**Chaetomium thermophilum CTHT_0003530 (40S ribosomal protein S13-like protein)**

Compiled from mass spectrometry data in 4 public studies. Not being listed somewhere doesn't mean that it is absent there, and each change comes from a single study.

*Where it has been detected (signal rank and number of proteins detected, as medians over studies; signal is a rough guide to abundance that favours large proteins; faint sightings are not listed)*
• cultured cells [no. 74 of 5000 (1 study)]
• mycelium [no. 870 of 3700 (1 study)]

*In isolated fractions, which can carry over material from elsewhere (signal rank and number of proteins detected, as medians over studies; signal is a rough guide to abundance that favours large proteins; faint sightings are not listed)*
• cultured cells, high-molecular-weight SEC fractions [no. 83 of 3000 (1 study)]

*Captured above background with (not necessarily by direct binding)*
• Naa15 pull-down vs untagged wild-type control, in IgG-Sepharose TAP pull-outs from mycelium of Chaetomium thermophilum: 4.5-fold (n=3)